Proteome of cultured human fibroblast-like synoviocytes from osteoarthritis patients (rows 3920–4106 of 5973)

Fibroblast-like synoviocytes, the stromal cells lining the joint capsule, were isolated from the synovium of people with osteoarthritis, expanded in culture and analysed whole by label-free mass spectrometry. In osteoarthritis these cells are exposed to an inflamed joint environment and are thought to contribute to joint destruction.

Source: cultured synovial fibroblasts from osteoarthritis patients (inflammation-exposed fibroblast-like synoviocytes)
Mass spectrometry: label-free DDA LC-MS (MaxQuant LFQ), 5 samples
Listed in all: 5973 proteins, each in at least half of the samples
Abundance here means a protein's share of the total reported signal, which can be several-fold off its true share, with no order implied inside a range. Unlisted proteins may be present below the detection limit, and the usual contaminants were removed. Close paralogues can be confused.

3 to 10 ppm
ACBD5 (Acyl-CoA-binding domain-containing protein 5) [Q5T8D3]
AGPAT4 (1-acyl-sn-glycerol-3-phosphate acyltransferase delta) [Q9NRZ5]
ALDH3A1 (Aldehyde dehydrogenase, dimeric NADP-preferring) [P30838]
ALG11 (GDP-Man:Man(3)GlcNAc(2)-PP-Dol alpha-1,2-mannosyltransferase) [Q2TAA5]
ALKBH5 (RNA demethylase ALKBH5) [Q6P6C2]
ANAPC4 (Anaphase-promoting complex subunit 4) [Q9UJX5]
ANAPC7 (Anaphase-promoting complex subunit 7) [Q9UJX3]
APLP2 (Amyloid beta precursor like protein 2) [Q06481]
APOO (MICOS complex subunit MIC26) [Q9BUR5]
ARHGAP18 (Rho GTPase-activating protein 18) [Q8N392]
ARHGEF40 (Rho guanine nucleotide exchange factor 40) [Q8TER5]
ASCC1 (Activating signal cointegrator 1 complex subunit 1) [Q8N9N2]
ATL2 (Atlastin-2) [Q8NHH9]
AUP1 (Lipid droplet-regulating VLDL assembly factor AUP1) [Q9Y679]
BCCIP (BRCA2 and CDKN1A-interacting protein) [Q9P287]
BMS1 (Ribosome biogenesis protein BMS1 homolog) [Q14692]
BNIP1 (Vesicle transport protein SEC20) [Q12981]
CAMK1D (Calcium/calmodulin-dependent protein kinase type 1D) [Q8IU85]
CAMSAP2 (Calmodulin-regulated spectrin-associated protein 2) [Q08AD1]
CD46 (Membrane cofactor protein) [P15529]
CDC23 (Cell division cycle protein 23 homolog) [Q9UJX2]
CES2 (Cocaine esterase) [O00748]
CHKB (Choline/ethanolamine kinase) [Q9Y259]
CKMT1A/CKMT2 (Creatine kinase U-type, mitochondrial) [P12532]
CLEC3B (Tetranectin) [P05452]
COL2A1 (Collagen alpha-1(II) chain) [P02458]
COQ6 (Ubiquinone biosynthesis monooxygenase COQ6, mitochondrial) [Q9Y2Z9]
COX7A2L (Cytochrome c oxidase subunit 7A2-like, mitochondrial) [O14548]
CP (Ceruloplasmin) [P00450]
CPD (Carboxypeptidase D) [O75976]
CSNK1G1 (Casein kinase I isoform gamma-1) [Q9HCP0]
CTDP1 (RNA polymerase II subunit A C-terminal domain phosphatase) [Q9Y5B0]
CTNNA2 (Catenin alpha-2) [P26232]
CWC15 (Spliceosome-associated protein CWC15 homolog) [Q9P013]
DAP (Death-associated protein 1) [P51397]
DAPK2 (Death-associated protein kinase 2) [Q9UIK4]
DDX50 (ATP-dependent RNA helicase DDX50) [Q9BQ39]
DENND4C (DENN domain-containing protein 4C) [Q5VZ89]
DHX16 (Pre-mRNA-splicing factor ATP-dependent RNA helicase DHX16) [O60231]
DHX32 (Putative pre-mRNA-splicing factor ATP-dependent RNA helicase DHX32) [Q7L7V1]
DIDO1 (Death-inducer obliterator 1) [Q9BTC0]
DMAC1 (Distal membrane-arm assembly complex protein 1) [Q96GE9]
DOCK9 (Dedicator of cytokinesis protein 9) [Q9BZ29]
DYRK1A (Dual specificity tyrosine-phosphorylation-regulated kinase 1A) [Q13627]
EEF2K (Eukaryotic elongation factor 2 kinase) [O00418]
EI24 (Etoposide-induced protein 2.4 homolog) [O14681]
EIF4EBP2 (Eukaryotic translation initiation factor 4E-binding protein 2) [Q13542]
EMC8 (ER membrane protein complex subunit 8) [O43402]
EPM2AIP1 (EPM2A-interacting protein 1) [Q7L775]
ERGIC2 (Endoplasmic reticulum-Golgi intermediate compartment protein 2) [Q96RQ1]
ERI1 (3'-5' exoribonuclease 1) [Q8IV48]
FADS2 (Acyl-CoA 6-desaturase) [O95864]
FAM234A (Protein FAM234A) [Q9H0X4]
FAM98C (Protein FAM98C) [Q17RN3]
FHIP1B (FHF complex subunit HOOK-interacting protein 1B) [Q8N612]
FLRT2 (Leucine-rich repeat transmembrane protein FLRT2) [O43155]
FMNL3 (Formin-like protein 3) [Q8IVF7]
FMOD (Fibromodulin) [Q06828]
FN3K (Fructosamine-3-kinase) [Q9H479]
FXN (Frataxin, mitochondrial) [Q16595]
GHDC (GH3 domain-containing protein) [Q8N2G8]
GTF2F1 (General transcription factor IIF subunit 1) [P35269]
HARS2 (Histidine--tRNA ligase, mitochondrial) [P49590]
HPS3 (BLOC-2 complex member HPS3) [Q969F9]
HS2ST1 (Heparan sulfate 2-O-sulfotransferase 1) [Q7LGA3]
IBA57 (Iron-sulfur cluster assembly factor IBA57, mitochondrial) [Q5T440]
IDI1 (Isopentenyl-diphosphate Delta-isomerase 1) [Q13907]
IFT140 (Intraflagellar transport protein 140 homolog) [Q96RY7]
IL13RA2 (Interleukin-13 receptor subunit alpha-2) [Q14627]
IL1R1 (Interleukin-1 receptor type 1) [P14778]
INPP5F (Phosphatidylinositide phosphatase SAC2) [Q9Y2H2]
INTS1 (Integrator complex subunit 1) [Q8N201]
INTS8 (Integrator complex subunit 8) [Q75QN2]
IRAK4 (Interleukin-1 receptor-associated kinase 4) [Q9NWZ3]
ISLR (Immunoglobulin superfamily containing leucine-rich repeat protein) [O14498]
ITPRID2 (Protein ITPRID2) [P28290]
ITSN2 (Intersectin-2) [Q9NZM3]
JUP (Junction plakoglobin) [P14923]
LDAH (Lipid droplet-associated hydrolase) [Q9H6V9]
LDLRAP1 (Low density lipoprotein receptor adapter protein 1) [Q5SW96]
LIG3 (DNA ligase 3) [P49916]
LMF1 (Lipase maturation factor 1) [Q96S06]
LRRK1 (Leucine-rich repeat serine/threonine-protein kinase 1) [Q38SD2]
MANBA (Beta-mannosidase) [O00462]
MINDY3 (Ubiquitin carboxyl-terminal hydrolase MINDY-3) [Q9H8M7]
MOB2 (MOB kinase activator 2) [Q70IA6]
MPHOSPH10 (U3 small nucleolar ribonucleoprotein protein MPP10) [O00566]
MRPL2 (Large ribosomal subunit protein uL2m) [Q5T653]
MRPL27 (Large ribosomal subunit protein bL27m) [Q9P0M9]
MRPS17 (Small ribosomal subunit protein uS17m) [Q9Y2R5]
MRPS21 (Small ribosomal subunit protein bS21m) [P82921]
MRTFA (Myocardin-related transcription factor A) [Q969V6]
MTIF3 (Translation initiation factor IF-3, mitochondrial) [Q9H2K0]
MTMR2 (Phosphatidylinositol-3,5-bisphosphate 3-phosphatase MTMR2) [Q13614]
MTMR6 (Phosphatidylinositol-3,5-bisphosphate 3-phosphatase MTMR6) [Q9Y217]
MVK (Mevalonate kinase) [Q03426]
MZT1 (Mitotic-spindle organizing protein 1) [Q08AG7]
NAA35 (N-alpha-acetyltransferase 35, NatC auxiliary subunit) [Q5VZE5]
NAB2 (NGFI-A-binding protein 2) [Q15742]
NFASC (Neurofascin) [O94856]
NGDN (Neuroguidin) [Q8NEJ9]
NGLY1 (Peptide-N(4)-(N-acetyl-beta-glucosaminyl)asparagine amidase) [Q96IV0]
NOMO1 (BOS complex subunit NOMO1) [Q15155]
NPM3 (Nucleoplasmin-3) [O75607]
NTAN1 (Protein N-terminal asparagine amidohydrolase) [Q96AB6]
NUB1 (NEDD8 ultimate buster 1) [Q9Y5A7]
NUBPL (Iron-sulfur cluster transfer protein NUBPL) [Q8TB37]
NUDCD1 (NudC domain-containing protein 1) [Q96RS6]
NUP37 (Nucleoporin Nup37) [Q8NFH4]
OAS1 (2'-5'-oligoadenylate synthase 1) [P00973]
OLFML3 (Olfactomedin-like protein 3) [Q9NRN5]
PAK1 (Serine/threonine-protein kinase PAK 1) [Q13153]
PARS2 (Probable proline--tRNA ligase, mitochondrial) [Q7L3T8]
PLSCR3 (Phospholipid scramblase 3) [Q9NRY6]
POLR1D (DNA-directed RNA polymerases I and III subunit RPAC2) [P0DPB6]
POLR2J/POLR2J3/POLR2J2 (DNA-directed RNA polymerase II subunit RPB11-a) [P52435]
POP1 (Ribonucleases P/MRP protein subunit POP1) [Q99575]
PPIE (Peptidyl-prolyl cis-trans isomerase E) [Q9UNP9]
PPP1R11 (E3 ubiquitin-protein ligase PPP1R11) [O60927]
PPP4C (Serine/threonine-protein phosphatase 4 catalytic subunit) [P60510]
PRELP (Prolargin) [P51888]
PREPL (Prolyl endopeptidase-like) [Q4J6C6]
PRKACB (cAMP-dependent protein kinase catalytic subunit beta) [P22694]
PRKCE (Protein kinase C epsilon type) [Q02156]
PRRX1 (Paired mesoderm homeobox protein 1) [P54821]
PUM3 (Pumilio homolog 3) [Q15397]
PUS1 (Pseudouridylate synthase 1 homolog) [Q9Y606]
QSOX2 (Sulfhydryl oxidase 2) [Q6ZRP7]
RABEPK (Rab9 effector protein with kelch motifs) [Q7Z6M1]
RABL3 (Rab-like protein 3) [Q5HYI8]
RAD51 (DNA repair protein RAD51 homolog 1) [Q06609]
RALGPS2 (Ras-specific guanine nucleotide-releasing factor RalGPS2) [Q86X27]
RBM17 (Splicing factor 45) [Q96I25]
RBM26 (RNA-binding protein 26) [Q5T8P6]
RBM42 (RNA-binding protein 42) [Q9BTD8]
RBMS2 (RNA-binding motif, single-stranded-interacting protein 2) [Q15434]
RBMS3 (RNA-binding motif, single-stranded-interacting protein 3) [Q6XE24]
RBPJ (Recombining binding protein suppressor of hairless) [Q06330]
RDH5 (Retinol dehydrogenase 5) [Q92781]
RIGI (Antiviral innate immune response receptor RIG-I) [O95786]
RPAP3 (RNA polymerase II-associated protein 3) [Q9H6T3]
RPRD2 (Regulation of nuclear pre-mRNA domain-containing protein 2) [Q5VT52]
RSRC2 (Arginine/serine-rich coiled-coil protein 2) [Q7L4I2]
SCLY (Selenocysteine lyase) [Q96I15]
SDC2 (Syndecan-2) [P34741]
SEH1L (Nucleoporin SEH1) [Q96EE3]
SLC9A6 (Sodium/hydrogen exchanger 6) [Q92581]
SLMAP (Sarcolemmal membrane-associated protein) [Q14BN4]
SLTM (SAFB-like transcription modulator) [Q9NWH9]
SMARCD2 (SWI/SNF-related matrix-associated actin-dependent regulator of chromatin subfamily D member 2) [Q92925]
SMN1 (Survival motor neuron protein) [Q16637]
SMPDL3A (Cyclic GMP-AMP phosphodiesterase SMPDL3A) [Q92484]
SNX15 (Sorting nexin-15) [Q9NRS6]
SOS1 (Son of sevenless homolog 1) [Q07889]
SPTLC2 (Serine palmitoyltransferase 2) [O15270]
STAG1 (Cohesin subunit SA-1) [Q8WVM7]
STAG2 (Cohesin subunit SA-2) [Q8N3U4]
STAT5A (Signal transducer and activator of transcription 5A) [P42229]
STEAP2 (Metalloreductase STEAP2) [Q8NFT2]
STK10 (Serine/threonine-protein kinase 10) [O94804]
TAOK3 (Serine/threonine-protein kinase TAO3) [Q9H2K8]
TBRG4 (FAST kinase domain-containing protein 4) [Q969Z0]
TDRD3 (Tudor domain-containing protein 3) [Q9H7E2]
TLR3 (Toll-like receptor 3) [O15455]
TMBIM6 (Bax inhibitor 1) [P55061]
TMED3 (Transmembrane emp24 domain-containing protein 3) [Q9Y3Q3]
TMEM14C (Transmembrane protein 14C) [Q9P0S9]
TMEM167A (Protein kish-A) [Q8TBQ9]
TMEM209 (Transmembrane protein 209) [Q96SK2]
TRIM26 (Tripartite motif-containing protein 26) [Q12899]
TTC7A (Tetratricopeptide repeat protein 7A) [Q9ULT0]
TTI1 (TELO2-interacting protein 1 homolog) [O43156]
UBR2 (E3 ubiquitin-protein ligase UBR2) [Q8IWV8]
UBR3 (E3 ubiquitin-protein ligase UBR3) [Q6ZT12]
UQCR10 (Cytochrome b-c1 complex subunit 9) [Q9UDW1]
UTP14A (U3 small nucleolar RNA-associated protein 14 homolog A) [Q9BVJ6]
UTP20 (Small subunit processome component 20 homolog) [O75691]
VTI1A (Vesicle transport through interaction with t-SNAREs homolog 1A) [Q96AJ9]
WDR12 (Ribosome biogenesis protein WDR12) [Q9GZL7]
WDR13 (WD repeat-containing protein 13) [Q9H1Z4]
WDR19 (WD repeat-containing protein 19) [Q8NEZ3]
WDR35 (WD repeat-containing protein 35) [Q9P2L0]
WDR36 (WD repeat-containing protein 36) [Q8NI36]
WDR7 (WD repeat-containing protein 7) [Q9Y4E6]
WDR91 (WD repeat-containing protein 91) [A4D1P6]
ZC3H7B (Zinc finger CCCH domain-containing protein 7B) [Q9UGR2]
ZFYVE1 (Zinc finger FYVE domain-containing protein 1) [Q9HBF4]